Title: TG 18:3_33:0

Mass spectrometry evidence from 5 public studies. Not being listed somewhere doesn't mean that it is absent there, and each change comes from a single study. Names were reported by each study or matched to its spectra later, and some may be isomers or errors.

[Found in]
- blood plasma (Homo sapiens): 3 studies
- blood serum (Homo sapiens): 1 study
- liver (Mus musculus): 1 study

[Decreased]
- chronic 10% CCl4 vs olive oil control, in liver of adult male mice: 2.3× (n=6)
- acute 5% CCl4 vs olive oil control, in liver of adult male mice: 1.8× (n=6)